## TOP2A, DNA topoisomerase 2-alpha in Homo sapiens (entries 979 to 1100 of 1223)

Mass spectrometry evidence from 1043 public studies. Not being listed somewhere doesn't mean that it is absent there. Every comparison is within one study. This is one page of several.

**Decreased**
aging vs control, in human WI-38 fibroblast cells: 8.6×

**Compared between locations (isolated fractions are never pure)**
late vs early endosomes, infected without amphotericin B, in Homo sapiens A549 cells: 2.1× higher (n=3)
cancer-associated fibroblasts vs cancer cell lines, in Homo sapiens: 5.1× lower (n=3)
cortical plate vs ventricular zone, in microdissected layers of human developing neocortex: 11× lower (n=4, technical repeats)
nucleus vs cytoplasm in mock-infected cells, in Homo sapiens cultured cells: 120× higher (n=4)
supermeres vs extracellular vesicle pellet, 2D culture, in conditioned medium of human DiFi colorectal cancer cells: quantified only in EV pellet 2D (n=3)
fibroblasts vs embryonic stem cells, in Homo sapiens: 2.4× lower (n=3)
fibroblasts vs iPSCs, in Homo sapiens: 3.7× lower (n=3)
foreskin fibroblasts vs H9 embryonic stem cells, in Homo sapiens: 2.6× lower (n=3)
foreskin fibroblasts vs HS980 embryonic stem cells, in Homo sapiens: 2.9× lower (n=3)
immortalized HCMEC/D3 cells vs primary HBMVEC, in Homo sapiens: 3.1× higher (n=3)
nuclear fraction vs cytoplasmic fraction, in Homo sapiens HEK293F cells: 16× higher (n=4)
microsomes vs cell lysate, in human HEK293T cells expressing cleavable epitope-tagged SEC61b: 2.1× lower (n=3)
HepG2 cells vs PH5CH hepatocytes, in Homo sapiens: 1.9× lower (n=3)
HT-29 cells vs iPSCs, in Homo sapiens: 2× lower (n=3)
HUVECs vs iPSCs, in Homo sapiens: 50× lower (n=3)
hiPS cells vs HEK293 cells, both carrying inducible KRAB-dCas9, in Homo sapiens: 2.2× higher (n=3)
30,000 g pellet vs 10,000 g pellet, in extracellular vesicles from conditioned medium of human Jurkat cells: 1.8× lower (n=3)
low-density vs normal-density neutrophils, both from G-CSF-treated donors, in Homo sapiens: 20× higher (n=6)
MCF-7 vs HEK293 cells, in Homo sapiens: 2.2× lower (n=3)
MoVes vs small EVs, in extracellular vesicles from human MDA-MB-231 breast cancer cells: 4.4× lower (n=3)
nucleus vs whole cell input, in human neural stem cells: 23× higher (n=4)
nucleus vs cytosol, in human neural stem cells: 16× higher (n=4)
hSYN1::dTomato+ neurons vs SOX2::EGFP+ progenitors at day 40, in Homo sapiens: 4× lower (n=3)
hSYN1::dTomato+ neurons vs SOX2::EGFP+ progenitors at day 60, in Homo sapiens: 4.2× lower (n=3)
hSYN1::dTomato+ neurons vs SOX2::EGFP+ progenitors at day 90, in Homo sapiens: 4.2× lower (n=3)
hSYN1::dTomato+ neurons vs SOX2::EGFP+ progenitors at day 120, in Homo sapiens: 4.5× lower (n=3)
ductal organoids vs exocrine tissue, in Homo sapiens: quantified only in Ductal organoids (n=2)
RKO cells vs iPSCs, in Homo sapiens: 2.3× lower (n=3)
SCC-25 cells vs HSC-6 cells, in Homo sapiens: 2.8× lower (n=3)
small membrane-bound remnants vs cell lysate, in human SW480 colorectal cancer cells: 3.4× lower (n=3)
small membrane-bound remnants vs cell lysate, in human SW620 colorectal cancer cells: 18× lower (n=3)

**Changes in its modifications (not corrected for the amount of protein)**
K1011 acetylation (P11388): HDAC3 knockout with catalytically inactive HDAC3 vs wild type, in human HAP1 cells: 1.4× higher (n=3)
K1068 acetylation (P11388): HDAC3 knockout with catalytically inactive HDAC3 vs wild type, in human HAP1 cells: 1.3× higher (n=3)
K1151 acetylation (P11388): KANSL2 knockout vs wild type, in human JJN3 multiple myeloma cells: 1.8× lower (n=4)
K1283 acetylation (P11388): HDAC3 knockout with catalytically inactive HDAC3 vs wild type, in human HAP1 cells: 1.5× higher (n=3)
K1286 acetylation (P11388): MS-275 (3 µM, 24 h) vs untreated, in human HAP1 cells: 2× higher (n=3)
K1286 acetylation (P11388): HDAC3 knockout with catalytically inactive HDAC3 vs wild type, in human HAP1 cells: 1.4× higher (n=3)
K1367 acetylation (P11388): HDAC3 knockout with catalytically inactive HDAC3 vs wild type, in human HAP1 cells: 1.7× higher (n=3)
K1422 acetylation (P11388): MS-275 (3 µM, 24 h) vs untreated, in human HAP1 cells: 1.3× higher (n=3)
K1433 acetylation (P11388): MS-275 (3 µM, 24 h) vs untreated, in human HAP1 cells: 1.9× higher (n=3)
K1454 acetylation (P11388): HDAC3 knockout with catalytically inactive HDAC3 vs wild type, in human HAP1 cells: 1.4× higher (n=3)
K1459 acetylation (P11388): MS-275 (3 µM, 24 h) vs untreated, in human HAP1 cells: 1.7× higher (n=3)
K1459 acetylation (P11388): HDAC3 knockout with catalytically inactive HDAC3 vs wild type, in human HAP1 cells: 1.6× higher (n=3)
K1484 acetylation (P11388): MS-275 (3 µM, 6 h) vs untreated, in human HAP1 cells: 1.4× higher (n=3)
K1484 acetylation (P11388): MS-275 (3 µM, 24 h) vs untreated, in human HAP1 cells: 2.4× higher (n=3)
K1484 acetylation (P11388): HDAC3 knockout with catalytically inactive HDAC3 vs wild type, in human HAP1 cells: 1.4× higher (n=3)
K397 acetylation (P11388): HDAC3 knockout with catalytically inactive HDAC3 vs wild type, in human HAP1 cells: 1.4× higher (n=3)
K418 acetylation (P11388): HDAC3 knockout with catalytically inactive HDAC3 vs wild type, in human HAP1 cells: 1.3× higher (n=3)
K425 acetylation (P11388): HDAC3 knockout with catalytically inactive HDAC3 vs wild type, in human HAP1 cells: 1.4× higher (n=3)
K431 acetylation (P11388): HDAC3 knockout with catalytically inactive HDAC3 vs wild type, in human HAP1 cells: 1.4× higher (n=3)
K440 acetylation (P11388): HDAC3 knockout with catalytically inactive HDAC3 vs wild type, in human HAP1 cells: 1.3× higher (n=3)
K519 acetylation (P11388): HDAC3 knockout with catalytically inactive HDAC3 vs wild type, in human HAP1 cells: 1.4× higher (n=3)
K529 acetylation (P11388): HDAC3 knockout with catalytically inactive HDAC3 vs wild type, in human HAP1 cells: 1.4× higher (n=3)
K614 acetylation (P11388): HDAC3 knockout with catalytically inactive HDAC3 vs wild type, in human HAP1 cells: 1.4× higher (n=3)
K96 acetylation (P11388): MS-275 (3 µM, 24 h) vs untreated, in human HAP1 cells: 1.4× higher (n=3)
K967 acetylation (P11388): HDAC3 knockout with catalytically inactive HDAC3 vs wild type, in human HAP1 cells: 1.6× higher (n=3)
K971 acetylation (P11388): HDAC3 knockout with catalytically inactive HDAC3 vs wild type, in human HAP1 cells: 1.6× higher (n=3)
K976 acetylation (P11388): HDAC3 knockout with catalytically inactive HDAC3 vs wild type, in human HAP1 cells: 1.4× higher (n=3)
S1106 phosphorylation (P11388): mavacamten vs DMSO control, in human cardiac organoids derived from pluripotent stem cells in culture: 19× higher (n=4)
S1106 phosphorylation (P11388): nifedipine vs DMSO control, in human cardiac organoids derived from pluripotent stem cells in culture: 18× higher (n=4)
S1106 phosphorylation (P11388): MRTX1257 (24 h) vs DMSO, in human NCI-H358 lung cancer cells: 1.6× lower (n=4)
S1106 phosphorylation (P11388): monkeypox virus infection (24 h) vs mock, in human foreskin fibroblast HFF-1 cells: 2× higher (n=5)
S1106 phosphorylation (P11388): MRTX1257 (24 h) vs DMSO, in human MIA PaCa-2 pancreatic cancer cells: 1.5× lower (n=4)
S1106 phosphorylation (P11388): cisplatin for 24 h vs untreated, V5-CT45 cells, in human OVCAR5 ovarian cancer cells: 1.9× higher (n=4)
S1106 phosphorylation (P11388): copanlisib (24 h) vs vehicle control (24 h), in human pancreatic ductal adenocarcinoma cells: 1.9× lower (n=3)
S1106 phosphorylation (P11388): copanlisib plus subasumstat (24 h) vs vehicle control (24 h), in human pancreatic ductal adenocarcinoma cells: 2× lower (n=3)
S1106 phosphorylation (P11388): okadaic acid vs untreated, in human retinal pigment epithelial cells: 1.7× lower (n=3)
S1106 phosphorylation (P11388): DYRK1B-SFB overexpression (doxycycline, 36 h) vs DYRK1B control line, in human RPE1 epithelial cells: 1.7× lower (n=2)
S1106 phosphorylation (P11388): 4 days vs 0 min of differentiation, in human pluripotent stem cells differentiating into cerebral organoids: 1.5× lower (n=4)
S1106 phosphorylation (P11388): 8 days vs 0 min of differentiation, in human pluripotent stem cells differentiating into cerebral organoids: 1.7× lower (n=4)
S1106 phosphorylation (P11388): LB-100 (4 µM, 12 h) vs untreated, in human SW-480 colorectal adenocarcinoma cells: 2.4× lower (n=4)
S1106 phosphorylation (P11388): MRTX1257 (24 h) vs DMSO, in human SW837 colorectal cancer cells: 1.4× lower (n=4)
S1106 phosphorylation (P11388): MRTX1257 (72 h) vs DMSO, in human SW837 colorectal cancer cells: 2.4× lower (n=4)
S1106 phosphorylation (P11388): 10 µM L41 (72 h) vs untreated, in human U251 glioblastoma cells: 1.5× higher (n=4)
S1106 phosphorylation (P11388): 10 µM ALGERNON (72 h) vs untreated, in human U251 glioblastoma cells: 2× higher (n=4)
S1213 phosphorylation (P11388): hypoxia and glucose deprivation vs normoxia and glucose-replete, in human 5637 bladder cancer cells: 4.5× lower (n=3)
S1213 phosphorylation (P11388): 30 min anti-IgM stimulation vs unstimulated, both with DMSO solvent, in human BL-2 Burkitt lymphoma cells: 1.4× lower (n=2)
S1213 phosphorylation (P11388): orthochromatic stage vs polychromatophilic stage, in FACS-sorted erythroid cells from in vitro differentiation of human CD34+ hematopoietic stem and progenitor cells: 3× lower (n=4)
S1213 phosphorylation (P11388): Salmonella infection (30 min) vs uninfected, in human HCT116 cells: 2.1× lower (n=3)
S1213 phosphorylation (P11388): Salmonella infection (2 h) vs uninfected, in human HCT116 cells: 1.9× lower (n=3)
S1213 phosphorylation (P11388): 500 nM HSND80 (4 h) vs DMSO, in human MDA-MB-231 breast cancer cells: 1.6× higher (n=4)
S1213 phosphorylation (P11388): MRTX1257 (24 h) vs DMSO, in human MIA PaCa-2 pancreatic cancer cells: 1.3× lower (n=4)
S1213 phosphorylation (P11388): z-VAD-FMK added to carfilzomib vs carfilzomib alone, in human MM.1S multiple myeloma cells: 1.8× lower (n=3)
S1213 phosphorylation (P11388): cisplatin for 24 h vs untreated, V5 control cells, in human OVCAR5 ovarian cancer cells: 1.7× lower (n=4)
S1213 phosphorylation (P11388): cisplatin for 24 h vs untreated, V5-CT45 cells, in human OVCAR5 ovarian cancer cells: 2.1× lower (n=4)
S1213 phosphorylation (P11388): USP7 inhibitor (2 h) vs untreated, in human retinal pigment epithelial cells: 1.3× lower (n=3)
S1213 phosphorylation (P11388): okadaic acid vs untreated, in human retinal pigment epithelial cells: 1.3× lower (n=3)
S1213 phosphorylation (P11388): DYRK1B-SFB overexpression (doxycycline, 36 h) vs DYRK1B control line, in human RPE1 epithelial cells: 1.9× lower (n=2)
S1213 phosphorylation (P11388): DYRK1A(WT)-SFB overexpression vs parental, in human RPE-1 retinal pigment epithelial cells: 2.6× lower (n=4)
S1213 phosphorylation (P11388): kinase-dead DYRK1A(K188R)-SFB vs wild-type DYRK1A-SFB overexpression, in human RPE-1 retinal pigment epithelial cells: 2.5× higher (n=4)
S1213 phosphorylation (P11388): 4 days vs 0 min of differentiation, in human pluripotent stem cells differentiating into cerebral organoids: 1.3× lower (n=4)
S1213 phosphorylation (P11388): 8 days vs 0 min of differentiation, in human pluripotent stem cells differentiating into cerebral organoids: 1.4× lower (n=4)
S1213 phosphorylation (P11388): MRTX1257 (72 h) vs DMSO, in human SW837 colorectal cancer cells: 1.5× lower (n=4)
S1213 phosphorylation (P11388): hypoxia and glucose deprivation vs normoxia and glucose-replete, in human T24 bladder cancer cells: 3.1× lower (n=3)
S1213 phosphorylation (P11388): 10 µM ALGERNON (72 h) vs untreated, in human U251 glioblastoma cells: 2× higher (n=4)
S1247 phosphorylation (P11388): MRTX1257 (72 h) vs DMSO, in human NCI-H358 lung cancer cells: 1.9× lower (n=4)
S1247 phosphorylation (P11388): monkeypox virus infection (24 h) vs mock, in human foreskin fibroblast HFF-1 cells: 2.7× higher (n=5)
S1247 phosphorylation (P11388): activation for 6 h vs unstimulated, in human Jurkat T cells: 1.5× higher (n=3)
S1247 phosphorylation (P11388): 500 nM HSND80 (4 h) vs DMSO, in human MDA-MB-231 breast cancer cells: 1.8× higher (n=4)
S1247 phosphorylation (P11388): cisplatin for 24 h vs untreated, V5 control cells, in human OVCAR5 ovarian cancer cells: 1.7× higher (n=4)
S1247 phosphorylation (P11388): cisplatin for 24 h vs untreated, V5-CT45 cells, in human OVCAR5 ovarian cancer cells: 1.9× higher (n=4)
S1247 phosphorylation (P11388): ZNF217 knockout vs wild type, in human RC-K8 lymphoma cell clones: 2.1× lower (n=4)
S1247 phosphorylation (P11388): USP7 inhibitor (4 h) vs untreated, in human retinal pigment epithelial cells: 1.5× higher (n=2)
S1247 phosphorylation (P11388): okadaic acid vs untreated, in human retinal pigment epithelial cells: 1.4× lower (n=3)
S1247 phosphorylation (P11388): DYRK1B-SFB overexpression (doxycycline, 36 h) vs DYRK1B control line, in human RPE1 epithelial cells: 2.1× lower (n=2)
S1247 phosphorylation (P11388): DYRK1A(WT)-SFB overexpression vs parental, in human RPE-1 retinal pigment epithelial cells: 2.3× lower (n=4)
S1247 phosphorylation (P11388): kinase-dead DYRK1A(K188R)-SFB vs wild-type DYRK1A-SFB overexpression, in human RPE-1 retinal pigment epithelial cells: 2× higher (n=4)
S1247 phosphorylation (P11388): 4 days vs 0 min of differentiation, in human pluripotent stem cells differentiating into cerebral organoids: 1.5× lower (n=4)
S1247 phosphorylation (P11388): 8 days vs 0 min of differentiation, in human pluripotent stem cells differentiating into cerebral organoids: 1.7× lower (n=4)
S1247 phosphorylation (P11388): MRTX1257 (72 h) vs DMSO, in human SW837 colorectal cancer cells: 2.8× lower (n=4)
S1247 phosphorylation (P11388): 10 µM L41 (72 h) vs untreated, in human U251 glioblastoma cells: 1.6× higher (n=4)
S1247 phosphorylation (P11388): 10 µM ALGERNON (72 h) vs untreated, in human U251 glioblastoma cells: 2.1× higher (n=4)
S1247 phosphorylation (P11388): SP600125 (10 µM, 48 h) vs DMSO, in human U2OS cells: 1.8× higher (n=3)
S1297 and/or S1299 and/or S1302 phosphorylation (P11388): vvDD-IL2 vaccinia virus infection vs mock, in human PANC-1 pancreatic carcinoma cells: 1.3× higher (n=4)
S1351 phosphorylation (P11388): cisplatin for 24 h vs untreated, V5-CT45 cells, in human OVCAR5 ovarian cancer cells: 2.3× higher (n=4)
S1351 phosphorylation (P11388): LB-100 (4 µM, 12 h) vs untreated, in human SW-480 colorectal adenocarcinoma cells: 2.3× lower (n=4)
S1354 phosphorylation (P11388): cisplatin for 24 h vs untreated, V5-CT45 cells, in human OVCAR5 ovarian cancer cells: 2.1× higher (n=4)
S1354 phosphorylation (P11388): 4 days vs 0 min of differentiation, in human pluripotent stem cells differentiating into cerebral organoids: 1.5× lower (n=4)
S1354 phosphorylation (P11388): 8 days vs 0 min of differentiation, in human pluripotent stem cells differentiating into cerebral organoids: 1.7× lower (n=4)
S1354 phosphorylation (P11388): LB-100 (4 µM, 12 h) vs untreated, in human SW-480 colorectal adenocarcinoma cells: 2.6× lower (n=4)
S1361 phosphorylation (P11388): vvDD-IL2 vaccinia virus infection vs mock, in human PANC-1 pancreatic carcinoma cells: 5× higher (n=4)